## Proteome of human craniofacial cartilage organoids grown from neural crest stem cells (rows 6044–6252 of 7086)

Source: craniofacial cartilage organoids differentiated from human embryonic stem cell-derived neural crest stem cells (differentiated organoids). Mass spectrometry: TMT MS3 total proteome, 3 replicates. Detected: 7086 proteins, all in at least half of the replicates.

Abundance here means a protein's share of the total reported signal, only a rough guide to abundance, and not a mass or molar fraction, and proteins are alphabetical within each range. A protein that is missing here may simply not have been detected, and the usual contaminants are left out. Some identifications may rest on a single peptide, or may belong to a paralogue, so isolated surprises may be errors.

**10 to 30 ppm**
- Cytosolic iron-sulfur assembly component 2A (CIAO2A) [Q9H5X1]
- Protein CREG1 (CREG1) [O75629]
- Protein FAM219A (FAM219A) [Q8IW50]
- Galactose-3-O-sulfotransferase 3 (GAL3ST3) [Q96A11]
- HMG domain-containing protein 3 (HMGXB3) [Q12766]
- Mediator of RNA polymerase II transcription subunit 21 (MED21) [Q13503]
- Ubiquitin carboxyl-terminal hydrolase MINDY-1 (MINDY1) [Q8N5J2]
- cGMP-specific 3',5'-cyclic phosphodiesterase (PDE5A) [O76074]
- Serine/threonine-protein phosphatase 2A regulatory subunit B'' subunit alpha (PPP2R3A) [Q06190]
- Regulator of G-protein signaling 10 (RGS10) [O43665]
- Rho family-interacting cell polarization regulator 2 (RIPOR2) [Q9Y4F9]
- E3 ubiquitin-protein ligase RNF34 (RNF34) [Q969K3]
- Testis-expressed protein 30 (TEX30) [Q5JUR7]
- Zinc finger protein 64 (ZFP64) [Q9NTW7]
- Zinc finger protein 131 (ZNF131) [P52739]
- Zinc finger protein 445 (ZNF445) [P59923]

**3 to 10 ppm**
- Protein ABHD14A (ABHD14A) [Q9BUJ0]
- Ankyrin repeat and BTB/POZ domain-containing protein 2 (ABTB2) [Q8N961]
- A disintegrin and metalloproteinase with thrombospondin motifs 19 (ADAMTS19) [Q8TE59]
- A disintegrin and metalloproteinase with thrombospondin motifs 7 (ADAMTS7) [Q9UKP4]
- Adhesion G protein-coupled receptor A3 (ADGRA3) [Q8IWK6]
- Angiogenic factor with G patch and FHA domains 1 (AGGF1) [Q8N302]
- 1-acyl-sn-glycerol-3-phosphate acyltransferase beta (AGPAT2) [O15120]
- LIM domain-containing protein ajuba (AJUBA) [Q96IF1]
- 5-aminolevulinate synthase, non-specific, mitochondrial (ALAS1) [P13196]
- Alpha-ketoglutarate-dependent dioxygenase alkB homolog 7, mitochondrial (ALKBH7) [Q9BT30]
- Ankyrin repeat domain-containing protein 13D (ANKRD13D) [Q6ZTN6]
- Ankyrin repeat domain-containing protein 36A (ANKRD36) [A6QL64]
- Amyloid-beta A4 precursor protein-binding family A member 2 (APBA2) [Q99767]
- Aspartate beta-hydroxylase domain-containing protein 2 (ASPHD2) [Q6ICH7]
- Phospholipid-transporting ATPase IF (ATP11B) [Q9Y2G3]
- Potassium-transporting ATPase subunit beta (ATP4B) [P51164]
- Autism susceptibility gene 2 protein (AUTS2) [Q8WXX7]
- UDP-GalNAc:beta-1,3-N-acetylgalactosaminyltransferase 2 (B3GALNT2) [Q8NCR0]
- Brother of CDO (BOC) [Q9BWV1]
- BLOC-1-related complex subunit 6 (BORCS6) [Q96GS4]
- BLOC-1-related complex subunit 8 (BORCS8) [Q96FH0]
- UPF0235 protein C15orf40 (C15orf40) [Q8WUR7]
- C1GALT1-specific chaperone 1 (C1GALT1C1) [Q96EU7]
- UPF0561 protein C2orf68 (C2orf68) [Q2NKX9]
- UPF0462 protein C4orf33 (C4orf33) [Q8N1A6]
- Guanine nucleotide exchange factor C9orf72 (C9orf72) [Q96LT7]
- CD320 antigen (CD320) [Q9NPF0]
- Codanin-1 (CDAN1) [Q8IWY9]
- Cell adhesion molecule-related/down-regulated by oncogenes (CDON) [Q4KMG0]
- Centromere protein N (CENPN) [Q96H22]
- Centromere protein U (CENPU) [Q71F23]
- Centromere protein V-like protein 3 (CENPVL3) [A0A0U1RRI6]
- Cilia- and flagella-associated protein 418 (CFAP418) [Q96NL8]
- Complement factor H (CFH) [P08603]
- Chromodomain-helicase-DNA-binding protein 6 (CHD6) [Q8TD26]
- Carbohydrate sulfotransferase 10 (CHST10) [O43529]
- Chromosome transmission fidelity protein 8 homolog (CHTF8) [P0CG13]
- Calcium and integrin-binding protein 1 (CIB1) [Q99828]
- UMP-CMP kinase 2, mitochondrial (CMPK2) [Q5EBM0]
- Nuclear envelope phosphatase-regulatory subunit 1 (CNEP1R1) [Q8N9A8]
- CCR4-NOT transcription complex subunit 6 (CNOT6) [Q9ULM6]
- Consortin (CNST) [Q6PJW8]
- Cytochrome c oxidase assembly protein COX20, mitochondrial (COX20) [Q5RI15]
- Cysteine-rich protein 1 (CRIP1) [P50238]
- Casein kinase I isoform delta (CSNK1D) [P48730]
- Casein kinase I isoform gamma-1 (CSNK1G1) [Q9HCP0]
- CUE domain-containing protein 1 (CUEDC1) [Q9NWM3]
- CXXC-type zinc finger protein 5 (CXXC5) [Q7LFL8]
- Disks large homolog 4 (DLG4) [P78352]
- Dual specificity tyrosine-phosphorylation-regulated kinase 1B (DYRK1B) [Q9Y463]
- E3 ubiquitin-protein ligase DZIP3 (DZIP3) [Q86Y13]
- Receptor-binding cancer antigen expressed on SiSo cells (EBAG9) [O00559]
- Enoyl-CoA hydratase domain-containing protein 3, mitochondrial (ECHDC3) [Q96DC8]
- Zinc phosphodiesterase ELAC protein 1 (ELAC1) [Q9H777]
- Endosome/lysosome-associated apoptosis and autophagy regulator family member 2 (ELAPOR2) [A8MWY0]
- Mitochondrial enolase superfamily member 1 (ENOSF1) [Q7L5Y1]
- DNA excision repair protein ERCC-6 (ERCC6) [Q03468]
- Protein FAM180A (FAM180A) [Q6UWF9]
- Protein FAM53C (FAM53C) [Q9NYF3]
- F-box/LRR-repeat protein 15 (FBXL15) [Q9H469]
- F-box only protein 3 (FBXO3) [Q9UK99]
- F-box only protein 42 (FBXO42) [Q6P3S6]
- F-box/SPRY domain-containing protein 1 (FBXO45) [P0C2W1]
- Fibroblast growth factor-binding protein 2 (FGFBP2) [Q9BYJ0]
- FGGY carbohydrate kinase domain-containing protein (FGGY) [Q96C11]
- Fidgetin (FIGN) [Q5HY92]
- Fidgetin-like protein 1 (FIGNL1) [Q6PIW4]
- Fibrinogen silencer-binding protein (FSBP) [O95073]
- Polypeptide N-acetylgalactosaminyltransferase 10 (GALNT10) [Q86SR1]
- Gigaxonin (GAN) [Q9H2C0]
- Golgi-associated kinase 1B (GASK1B) [Q6UWH4]
- Gem-associated protein 2 (GEMIN2) [O14893]
- GDNF family receptor alpha-2 (GFRA2) [O00451]
- Glucose-induced degradation protein 4 homolog (GID4) [Q8IVV7]
- Golgin subfamily A member 1 (GOLGA1) [Q92805]
- tRNA-queuosine alpha-mannosyltransferase (GTDC1) [Q4AE62]
- GTP-binding protein 2 (GTPBP2) [Q9BX10]
- Histone deacetylase 5 (HDAC5) [Q9UQL6]
- BLOC-3 complex member HPS1 (HPS1) [Q92902]
- Heparan sulfate glucosamine 3-O-sulfotransferase 1 (HS3ST1) [O14792]
- 3 beta-hydroxysteroid dehydrogenase type 7 (HSD3B7) [Q9H2F3]
- Interferon alpha-inducible protein 27-like protein 2 (IFI27L2) [Q9H2X8]
- Intraflagellar transport protein 52 homolog (IFT52) [Q9Y366]
- Mitochondrial inner membrane protease subunit 1 (IMMP1L) [Q96LU5]
- INO80 complex subunit E (INO80E) [Q8NBZ0]
- Phosphatidylinositol 3,4,5-trisphosphate 5-phosphatase 1 (INPP5D) [Q92835]
- IQ calmodulin-binding motif-containing protein 1 (IQCB1) [Q15051]
- Interferon regulatory factor 8 (IRF8) [Q02556]
- Interferon regulatory factor 9 (IRF9) [Q00978]
- Inositol 1,4,5-trisphosphate receptor-interacting protein-like 2 (ITPRIPL2) [Q3MIP1]
- KAT8 regulatory NSL complex subunit 2 (KANSL2) [Q9H9L4]
- Alpha-ketoglutarate dehydrogenase component 4 (KGD4) [P82909]
- Kelch-like protein 42 (KLHL42) [Q9P2K6]
- Lymphoid enhancer-binding factor 1 (LEF1) [Q9UJU2]
- Galectin-8 (LGALS8) [O00214]
- Leucine-rich repeats and immunoglobulin-like domains protein 2 (LRIG2) [O94898]
- Mitogen-activated protein kinase kinase kinase 3 (MAP3K3) [Q99759]
- Mediator of RNA polymerase II transcription subunit 13-like (MED13L) [Q71F56]
- Mediator of RNA polymerase II transcription subunit 19 (MED19) [A0JLT2]
- CDK-activating kinase assembly factor MAT1 (MNAT1) [P51948]
- Molybdenum cofactor biosynthesis protein 1 (MOCS1) [Q9NZB8]
- Vacuolar fusion protein MON1 homolog B (MON1B) [Q7L1V2]
- MRG/MORF4L-binding protein (MRGBP) [Q9NV56]
- Small ribosomal subunit protein bS21m (MRPS21) [P82921]
- Myb/SANT-like DNA-binding domain-containing protein 4 (MSANTD4) [Q8NCY6]
- Mitochondrial fission regulator 1 (MTFR1) [Q15390]
- Protein kinase C-binding protein NELL2 (NELL2) [Q99435]
- NFATC2-interacting protein (NFATC2IP) [Q8NCF5]
- Protein NipSnap homolog 3B (NIPSNAP3B) [Q9BS92]
- Nicotinamide/nicotinic acid mononucleotide adenylyltransferase 3 (NMNAT3) [Q96T66]
- Probable aminopeptidase NPEPL1 (NPEPL1) [Q8NDH3]
- Neuronal vesicle trafficking-associated protein 2 (NSG2) [Q9Y328]
- Obscurin-like protein 1 (OBSL1) [O75147]
- Protocadherin alpha-8 (PCDHA8) [Q9Y5H6]
- Protocadherin alpha-C2 (PCDHAC2) [Q9Y5I4]
- cGMP-inhibited 3',5'-cyclic phosphodiesterase 3A (PDE3A) [Q14432]
- Retinal rod rhodopsin-sensitive cGMP 3',5'-cyclic phosphodiesterase subunit delta (PDE6D) [O43924]
- Platelet-derived growth factor subunit B (PDGFB) [P01127]
- Peroxisomal targeting signal 2 receptor (PEX7) [O00628]
- Phosphoglucomutase-like protein 5 (PGM5) [Q15124]
- E3 SUMO-protein ligase PIAS1 (PIAS1) [O75925]
- Phospholipid scramblase 1 (PLSCR1) [O15162]
- Probable thioesterase PNKD (PNKD) [Q8N490]
- Serine/threonine-protein phosphatase 2A regulatory subunit B'' subunit beta (PPP2R3B) [Q9Y5P8]
- Lysosomal thioesterase PPT2 (PPT2) [Q9UMR5]
- Protein prune homolog 2 (PRUNE2) [Q8WUY3]
- Proteasome assembly chaperone 4 (PSMG4) [Q5JS54]
- Proline/serine-rich coiled-coil protein 1 (PSRC1) [Q6PGN9]
- DNA repair protein RAD51 homolog 3 (RAD51C) [O43502]
- DNA endonuclease RBBP8 (RBBP8) [Q99708]
- Rhomboid domain-containing protein 3 (RHBDD3) [Q9Y3P4]
- 2-5A-dependent ribonuclease (RNASEL) [Q05823]
- RNA-binding region-containing protein 3 (RNPC3) [Q96LT9]
- RWD domain-containing protein 2B (RWDD2B) [P57060]
- Sodium channel protein type 5 subunit alpha (SCN5A) [Q14524]
- Sodium channel modifier 1 (SCNM1) [Q9BWG6]
- Selenocysteine insertion sequence-binding protein 2-like (SECISBP2L) [Q93073]
- N-lysine methyltransferase SETD6 (SETD6) [Q8TBK2]
- Scm-like with four MBT domains protein 2 (SFMBT2) [Q5VUG0]
- Vesicle transport protein SFT2B (SFT2D2) [O95562]
- SLAIN motif-containing protein 1 (SLAIN1) [Q8ND83]
- Solute carrier family 15 member 4 (SLC15A4) [Q8N697]
- Vesicular acetylcholine transporter (SLC18A3) [Q16572]
- Proton myo-inositol cotransporter (SLC2A13) [Q96QE2]
- UDP-galactose translocator (SLC35A2) [P78381]
- Solute carrier family 41 member 2 (SLC41A2) [Q96JW4]
- Electrogenic sodium bicarbonate cotransporter 1 (SLC4A4) [Q9Y6R1]
- Sodium- and chloride-dependent glycine transporter 1 (SLC6A9) [P48067]
- SMC5-SMC6 complex localization factor protein 1 (SLF1) [Q9BQI6]
- Protein SLFN14 (SLFN14) [P0C7P3]
- Small integral membrane protein 13 (SMIM13) [P0DJ93]
- Cyclic GMP-AMP phosphodiesterase SMPDL3A (SMPDL3A) [Q92484]
- snRNA-activating protein complex subunit 3 (SNAPC3) [Q92966]
- SPRY domain-containing protein 3 (SPRYD3) [Q8NCJ5]
- Sterol regulatory element-binding protein 2 (SREBF2) [Q12772]
- Alpha-N-acetylgalactosaminide alpha-2,6-sialyltransferase 5 (ST6GALNAC5) [Q9BVH7]
- Alpha-N-acetylneuraminide alpha-2,8-sialyltransferase (ST8SIA1) [Q92185]
- Signal transducer and activator of transcription 5B (STAT5B) [P51692]
- Store-operated calcium entry regulator STIMATE (STIMATE) [Q86TL2]
- Stonin-1 (STON1) [Q9Y6Q2]
- Transcription elongation factor SPT4 (SUPT4H1) [P63272]
- TGF-beta-activated kinase 1 and MAP3K7-binding protein 2 (TAB2) [Q9NYJ8]
- Transcriptional adapter 1 (TADA1) [Q96BN2]
- Transcription initiation factor TFIID subunit 8 (TAF8) [Q7Z7C8]
- Transport and Golgi organization protein 6 homolog (TANGO6) [Q9C0B7]
- Transcription elongation factor A protein-like 7 (TCEAL7) [Q9BRU2]
- Transcription elongation factor A N-terminal and central domain-containing protein 2 (TCEANC2) [Q96MN5]
- Transcription factor AP-2-alpha (TFAP2A) [P05549]
- Acyl-coenzyme A thioesterase THEM4 (THEM4) [Q5T1C6]
- Transmembrane protein 120B (TMEM120B) [A0PK00]
- Complex I assembly factor TMEM126B, mitochondrial (TMEM126B) [Q8IUX1]
- Transmembrane protein 132C (TMEM132C) [Q8N3T6]
- Protein kish-B (TMEM167B) [Q9NRX6]
- Transmembrane protein 223 (TMEM223) [A0PJW6]
- Transmembrane and ubiquitin-like domain-containing protein 1 (TMUB1) [Q9BVT8]
- Thiamine pyrophosphokinase 1 (TPK1) [Q9H3S4]
- Transcriptional-regulating factor 1 (TRERF1) [Q96PN7]
- E3 ubiquitin-protein ligase TRIM41 (TRIM41) [Q8WV44]
- Tubulin alpha-8 chain (TUBA8) [Q9NY65]
- UBX domain-containing protein 2B (UBXN2B) [Q14CS0]
- Ubiquitin carboxyl-terminal hydrolase 51 (USP51) [Q70EK9]
- Ubiquitin carboxyl-terminal hydrolase 54 (USP54) [Q70EL1]
- Vesicle-associated membrane protein 4 (VAMP4) [O75379]
- Vacuolar ATPase assembly protein VMA22 (VMA22) [Q96NT0]
- WW domain binding protein VOPP1 (VOPP1) [Q96AW1]
- WD repeat-containing protein 87 (WDR87) [Q6ZQQ6]
- Protein WWC2 (WWC2) [Q6AWC2]
- Zinc finger and BTB domain-containing protein 12 (ZBTB12) [Q9Y330]
- Zinc finger and BTB domain-containing protein 17 (ZBTB17) [Q13105]
- Zinc finger protein interacting with ribonucleoprotein K (ZIK1) [Q3SY52]
- Zinc finger protein 286A (ZNF286A) [Q9HBT8]
- Zinc finger protein 518B (ZNF518B) [Q9C0D4]
- Zinc finger protein 93 (ZNF93) [P35789]